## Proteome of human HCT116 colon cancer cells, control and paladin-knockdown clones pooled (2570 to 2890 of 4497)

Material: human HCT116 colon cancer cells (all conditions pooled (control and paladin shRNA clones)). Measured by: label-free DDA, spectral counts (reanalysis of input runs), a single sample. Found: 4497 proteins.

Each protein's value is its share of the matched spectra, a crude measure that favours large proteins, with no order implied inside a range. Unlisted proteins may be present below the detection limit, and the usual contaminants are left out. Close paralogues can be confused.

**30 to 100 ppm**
Gene	Name
ABT1	Activator of basal transcription 1
ACAA2	3-ketoacyl-CoA thiolase, mitochondrial
ACAP2	Arf-GAP with coiled-coil, ANK repeat and PH domain-containing protein 2
AFG2B	ATPase family gene 2 protein homolog B
AGPAT5	1-acyl-sn-glycerol-3-phosphate acyltransferase epsilon
AK3	GTP:AMP phosphotransferase AK3, mitochondrial
AKT1	RAC-alpha serine/threonine-protein kinase
ALDH4A1	Delta-1-pyrroline-5-carboxylate dehydrogenase, mitochondrial
ANKLE2	Ankyrin repeat and LEM domain-containing protein 2
ANKS1A	Ankyrin repeat and SAM domain-containing protein 1A
APOBEC3C	DNA dC->dU-editing enzyme APOBEC-3C
APOO	MICOS complex subunit MIC26
APOOL	MICOS complex subunit MIC27
ARL2	ADP-ribosylation factor-like protein 2
ARL8A	ADP-ribosylation factor-like protein 8A
ARMC6	Armadillo repeat-containing protein 6
ARRB2	Beta-arrestin-2
ASAH1	Acid ceramidase
ASCC2	Activating signal cointegrator 1 complex subunit 2
ASF1A	Histone chaperone ASF1A
ASRGL1	Isoaspartyl peptidase/L-asparaginase
ATE1	Arginyl-tRNA--protein transferase 1
ATP13A1	Endoplasmic reticulum transmembrane helix translocase
ATP5ME	ATP synthase F(0) complex subunit e, mitochondrial
ATP6V0A1	V-type proton ATPase 116 kDa subunit a isoform 1
ATP6V1G1	V-type proton ATPase subunit G 1
ATPAF2	ATP synthase mitochondrial F1 complex assembly factor 2
AURKB	Aurora kinase B
B3GAT3	Beta-1,3-glucuronyltransferase 3 (Glucuronosyltransferase I), isoform CRA_a
BCAP29	B-cell receptor-associated protein 29
BPNT2	Golgi-resident adenosine 3',5'-bisphosphate 3'-phosphatase
BRCC3	Lys-63-specific deubiquitinase BRCC36
C12orf57	Protein C10
C20orf43	Chromosome 20 open reading frame 43
CAB39	Calcium-binding protein 39
CAPN7	Calpain-7
CARHSP1	Calcium-regulated heat-stable protein 1
CASP6	Caspase-6
CASP8	Caspase-8
CAV1	Caveolin-1
CBX8	Chromobox protein homolog 8
CCDC97	Coiled-coil domain-containing protein 97
CCNL1	Cyclin-L1
CD2BP2	CD2 antigen cytoplasmic tail-binding protein 2
CD81	CD81 antigen
CD9	CD9 antigen
CDC123	Translation initiation factor eIF2 assembly protein
CDK12	Cyclin-dependent kinase 12
CDK5	Cyclin-dependent kinase 5
CDKN2AIPNL	CDKN2AIP N-terminal-like protein
CENPV	Centromere protein V
CERT1	Ceramide transfer protein
CFAP20	Cilia- and flagella-associated protein 20
CHAF1B	Chromatin assembly factor 1 subunit B
CHCHD4	Mitochondrial intermembrane space import and assembly protein 40
CHD1	Chromodomain-helicase-DNA-binding protein 1
CHP1	Calcineurin B homologous protein 1
CKS1B	Cyclin-dependent kinases regulatory subunit 1
CLPTM1L	Cisplatin resistance related protein CRR9p, isoform CRA_c
CNBP	CCHC-type zinc finger nucleic acid binding protein
COG4	Conserved oligomeric Golgi complex subunit 4
COIL	Coilin
COMMD3	COMM domain-containing protein 3
COMMD9	COMM domain-containing protein 9
CPNE7	Copine-7
CTPS2	CTP synthase 2
CTSA	Lysosomal protective protein
CTSZ	Cathepsin Z
CTU2	Cytoplasmic tRNA 2-thiolation protein 2
CUTA	Protein CutA
DAG1	Dystroglycan 1
DAXX	Death domain-associated protein 6
DCAF7	DDB1- and CUL4-associated factor 7
DDHD1	Phospholipase DDHD1
DDX41	Probable ATP-dependent RNA helicase DDX41
DFFB	DNA fragmentation factor subunit beta
DHRS7	Dehydrogenase/reductase SDR family member 7
DIP2B	Disco-interacting protein 2 homolog B
DNAJA4	DnaJ homolog subfamily A member 4
DNAJC19	Mitochondrial import inner membrane translocase subunit TIM14
DNAJC5	DnaJ homolog subfamily C member 5
DNMBP	Dynamin-binding protein
DPF2	Zinc finger protein ubi-d4
DPH5	Diphthine methyl ester synthase
DRG2	Developmentally-regulated GTP-binding protein 2
DTYMK	Thymidylate kinase
EDF1	Endothelial differentiation-related factor 1
EEA1	Early endosome antigen 1
EED	Polycomb protein EED
EHMT2	Histone-lysine N-methyltransferase EHMT2
EIF1AD	Probable RNA-binding protein EIF1AD
EIF4G3	Eukaryotic translation initiation factor 4 gamma 3
ELMOD2	ELMO domain-containing protein 2
ELOA	Elongin-A
EMC2	ER membrane protein complex subunit 2
EML3	Echinoderm microtubule-associated protein-like 3
ENSA	Alpha-endosulfine
ERICH5	Glutamate-rich protein 5
EXOC4	Exocyst complex component 4
FAM162A	Protein FAM162A
FAM169A	Soluble lamin-associated protein of 75 kDa
FAU	Ubiquitin-like FUBI-ribosomal protein eS30 fusion protein
FIS1	Mitochondrial fission 1 protein
FKBP9	Peptidyl-prolyl cis-trans isomerase FKBP9
FLAD1	FAD synthase
FLOT1	Flotillin-1
FLOT2	Flotillin-2
FLYWCH2	FLYWCH family member 2
FTH1	Ferritin heavy chain
GAR1	H/ACA ribonucleoprotein complex subunit 1
GATC	Glutamyl-tRNA(Gln) amidotransferase subunit C, mitochondrial
GGA2	ADP-ribosylation factor-binding protein GGA2
GINS2	DNA replication complex GINS protein PSF2
GLMN	Glomulin
GMFB	Glia maturation factor beta
GPN3	GPN-loop GTPase 3
GSK3B	Glycogen synthase kinase-3 beta
GSTT2B	Glutathione S-transferase theta-2B
GTF2H1	General transcription factor IIH subunit 1
GTSF1	Family with sequence similarity 112, member B, isoform CRA_b
H1-0	Histone H1.0
HERC4	Probable E3 ubiquitin-protein ligase HERC4
HGH1	Protein HGH1 homolog
HIGD1A	HIG1 domain family member 1A, mitochondrial
HINT2	Adenosine 5'-monophosphoramidase HINT2
HMGCL	Hydroxymethylglutaryl-CoA lyase, mitochondrial
HSPA12A	Heat shock 70 kDa protein 12A
IKBKG	NF-kappa-B essential modulator
INTS11	Integrator complex subunit 11
IRF2BP2	Interferon regulatory factor 2-binding protein 2
IRGQ	Immunity-related GTPase family Q protein
ISOC2	Isochorismatase domain-containing protein 2
IVD	Isovaleryl-CoA dehydrogenase, mitochondrial
KAT7	Histone acetyltransferase KAT7
KCMF1	E3 ubiquitin-protein ligase KCMF1
KIF20A	Kinesin-like protein KIF20A
KLC3	Kinesin light chain 3
L3MBTL3	Lethal(3)malignant brain tumor-like protein 3
LAMC1	Laminin subunit gamma-1
LCMT1	Leucine carboxyl methyltransferase 1
LEO1	RNA polymerase-associated protein LEO1
LIN7C	Protein lin-7 homolog C
LRRC40	Leucine-rich repeat-containing protein 40
LRRC41	Leucine-rich repeat-containing protein 41
LSM1	U6 snRNA-associated Sm-like protein LSm1
LSM5	U6 snRNA-associated Sm-like protein LSm5
MAPK3	Mitogen-activated protein kinase 3
MCFD2	Multiple coagulation factor deficiency protein 2
MED4	Mediator of RNA polymerase II transcription subunit 4
METTL16	RNA N(6)-adenosine-methyltransferase METTL16
MGME1	Mitochondrial genome maintenance exonuclease 1
MORC3	MORC family CW-type zinc finger protein 3
MRFAP1	MORF4 family-associated protein 1
MRPL10	Large ribosomal subunit protein uL10m
MRPL17	Large ribosomal subunit protein bL17m
MRPL46	Large ribosomal subunit protein mL46
MRPL48	Large ribosomal subunit protein mL48
MRPS14	Small ribosomal subunit protein uS14m
MRPS17	28S ribosomal protein S17, mitochondrial
MRPS2	Small ribosomal subunit protein uS2m
MRPS30	Large ribosomal subunit protein mL65
MRPS33	Small ribosomal subunit protein mS33
MRRF	Ribosome-recycling factor, mitochondrial
MSTO1	Protein misato homolog 1
MT-CO1	Cytochrome c oxidase subunit 1
MVK	Mevalonate kinase
MYADM	Myeloid-associated differentiation marker
MYO18A	Unconventional myosin-XVIIIa
MYO1D	Unconventional myosin-Id
NACC1	Nucleus accumbens-associated protein 1
NCAPH	Condensin complex subunit 2
NCSTN	Nicastrin
NDUFA11	NADH dehydrogenase [ubiquinone] 1 alpha subcomplex subunit 11
NDUFA6	NADH dehydrogenase [ubiquinone] 1 alpha subcomplex subunit 6
NDUFAF2	NADH dehydrogenase [ubiquinone] 1 alpha subcomplex assembly factor 2
NDUFB4	NADH dehydrogenase [ubiquinone] 1 beta subcomplex subunit 4
NDUFB6	NADH dehydrogenase [ubiquinone] 1 beta subcomplex subunit 6
NDUFS5	NADH dehydrogenase [ubiquinone] iron-sulfur protein 5
NEDD8-MDP1	Protein NEDD8-MDP1
NEMF	Ribosome quality control complex subunit NEMF
NENF	Neudesin
NIPBL	Nipped-B-like protein
NME2	Nucleoside diphosphate kinase
NT5DC3	5'-nucleotidase domain-containing protein 3
NUCKS1	Nuclear ubiquitous casein and cyclin-dependent kinase substrate 1
NUDT1	Oxidized purine nucleoside triphosphate hydrolase
NUDT3	Diphosphoinositol polyphosphate phosphohydrolase 1
OS9	Protein OS-9
OSTF1	Osteoclast-stimulating factor 1
PAK4	Serine/threonine-protein kinase PAK 4
PALS2	Protein PALS2
PAXBP1	PAX3- and PAX7-binding protein 1
PCBD1	Pterin-4-alpha-carbinolamine dehydratase
PCNP	PEST proteolytic signal-containing nuclear protein
PDIA5	Protein disulfide-isomerase A5
PDXP	Chronophin
PFDN1	Prefoldin subunit 1
PFDN6	Prefoldin subunit 6
PIGT	GPI-anchor transamidase component PIGT
PLOD3	Multifunctional procollagen lysine hydroxylase and glycosyltransferase LH3
POLA1	DNA polymerase
POLA2	DNA polymerase alpha subunit B
POLE	DNA polymerase epsilon catalytic subunit A
POLR2E	DNA-directed RNA polymerases I, II, and III subunit RPABC1
POLR3F	DNA-directed RNA polymerase III subunit RPC6
PPIG	Peptidyl-prolyl cis-trans isomerase G
PPIL3	Peptidyl-prolyl cis-trans isomerase-like 3
PPL	Periplakin
PPP1CB	Serine/threonine-protein phosphatase PP1-beta catalytic subunit
PPP4R1	Serine/threonine-protein phosphatase 4 regulatory subunit 1
PPWD1	Peptidylprolyl isomerase domain and WD repeat-containing protein 1
PRCP	Lysosomal Pro-X carboxypeptidase
PRMT3	Protein arginine N-methyltransferase 3
PRORP	Mitochondrial ribonuclease P catalytic subunit
PRPF38A	Pre-mRNA-splicing factor 38A
PUDP	Pseudouridine-5'-phosphatase
PURA	Transcriptional activator protein Pur-alpha
PYCR3	Pyrroline-5-carboxylate reductase 3
QSOX2	Sulfhydryl oxidase 2
QTRT1	Queuine tRNA-ribosyltransferase catalytic subunit 1
RAB4A	Ras-related protein Rab-4A
RAD51C	DNA repair protein RAD51 homolog 3
RAP1A	Ras-related protein Rap-1A
RBM17	Splicing factor 45
RBM33	RNA-binding protein 33
REEP5	Receptor expression-enhancing protein 5
RHOC	Ras homolog gene family, member C
RMND1	Required for meiotic nuclear division 1 homolog (S. cerevisiae)
RNGTT	mRNA-capping enzyme
RPAP1	RNA polymerase II-associated protein 1
RPL34	Large ribosomal subunit protein eL34
RPL35A	Large ribosomal subunit protein eL33
RPL36A	60S ribosomal protein L36a
RPRD1A	Regulation of nuclear pre-mRNA domain-containing protein 1A
RPS28	Small ribosomal subunit protein eS28
RRAS2	Ras-related protein R-Ras2
RTF1	RNA polymerase-associated protein RTF1 homolog
RTKN	Rhotekin
RTN3	Reticulon-3
SCAF8	SR-related and CTD-associated factor 8
SCO2	Protein SCO2 homolog, mitochondrial
SEL1L	Protein sel-1 homolog 1
SENP3	Sentrin-specific protease 3
SFXN3	Sideroflexin-3
SFXN4	Sideroflexin-4
SH3BGRL3	SH3 domain-binding glutamic acid-rich-like protein 3
SH3BP1	SH3 domain-binding protein 1
SH3GLB2	Endophilin-B2
SHPK	Sedoheptulokinase
SLC25A32	Solute carrier family 25 member 32
SLC35F2	Solute carrier family 35 member F2
SMCHD1	Structural maintenance of chromosomes flexible hinge domain-containing protein 1
SMG9	Nonsense-mediated mRNA decay factor SMG9
SMPD4	Sphingomyelin phosphodiesterase 4
SNRPE	Small nuclear ribonucleoprotein E
SNRPG	SNRPG protein
SPTBN2	Spectrin beta chain, non-erythrocytic 2
SRA1	Steroid receptor RNA activator 1
ST14	Suppressor of tumorigenicity 14 protein
STIM2	Stromal interaction molecule 2
STRN	Striatin
STUB1	E3 ubiquitin-protein ligase CHIP
STX18	Syntaxin-18
STX8	Syntaxin-8
SULT1A1	Sulfotransferase 1A1
TACC2	Transforming acidic coiled-coil-containing protein 2
TAF4	Transcription initiation factor TFIID subunit 4
TBC1D10B	TBC1 domain family member 10B
TBCC	Tubulin-specific chaperone C
TDP2	Tyrosyl-DNA phosphodiesterase 2
TERF2	Telomeric repeat-binding factor 2
TFB1M	Dimethyladenosine transferase 1, mitochondrial
THG1L	Probable tRNA(His) guanylyltransferase
THOC7	THO complex subunit 7
THYN1	Thymocyte nuclear protein 1
TIMM17A	Mitochondrial import inner membrane translocase subunit Tim17-A
TIMM23	Mitochondrial import inner membrane translocase subunit Tim23
TIMMDC1	Complex I assembly factor TIMMDC1, mitochondrial
TMCO1	Calcium load-activated calcium channel
TMEM214	Transmembrane protein 214
TOMM20	Mitochondrial import receptor subunit TOM20 homolog
TP53RK	EKC/KEOPS complex subunit TP53RK
TRAM1	Translocating chain-associated membrane protein 1
TRNT1	CCA tRNA nucleotidyltransferase 1, mitochondrial
TSEN15	tRNA-splicing endonuclease subunit Sen15
TSEN34	tRNA-splicing endonuclease subunit Sen34
TSSC1	Protein TSSC1
TUT1	Speckle targeted PIP5K1A-regulated poly(A) polymerase
TXN2	Thioredoxin, mitochondrial
TXNL4A	Thioredoxin-like protein 4A
TYMP	Thymidine phosphorylase
UBE2D3	Ubiquitin-conjugating enzyme E2 D3
UBE2G1	Ubiquitin-conjugating enzyme E2 G1
UBE2G2	Ubiquitin-conjugating enzyme E2 G2
UBE2H	Ubiquitin-conjugating enzyme E2 H
UBE4A	Ubiquitin conjugation factor E4 A
UBL7	Ubiquitin-like protein 7
UBR1	E3 ubiquitin-protein ligase UBR1
UBR7	Putative E3 ubiquitin-protein ligase UBR7
UNC119B	Protein unc-119 homolog B
USP3	Ubiquitin carboxyl-terminal hydrolase 3
USP48	Ubiquitin carboxyl-terminal hydrolase 48
UTP11	Probable U3 small nucleolar RNA-associated protein 11
VAC14	Protein VAC14 homolog
VIM	Vimentin
VIPAS39	Spermatogenesis-defective protein 39 homolog
VPS25	Vacuolar protein-sorting-associated protein 25
VPS33B	Vacuolar protein sorting-associated protein 33B
VPS45	Vacuolar protein sorting-associated protein 45
VRK2	Serine/threonine-protein kinase VRK2
WASF2	Actin-binding protein WASF2
WASHC5	WASH complex subunit 5
WBP11	WW domain-binding protein 11
WBP2	WW domain-binding protein 2
WDR55	WD repeat-containing protein 55
WRAP53	Telomerase Cajal body protein 1
XPO6	Exportin-6
ZC2HC1A	Zinc finger C2HC domain-containing protein 1A
ZC3HC1	Zinc finger C3HC-type protein 1
ZFP91	E3 ubiquitin-protein ligase ZFP91
ZNF280C	Zinc finger protein 280C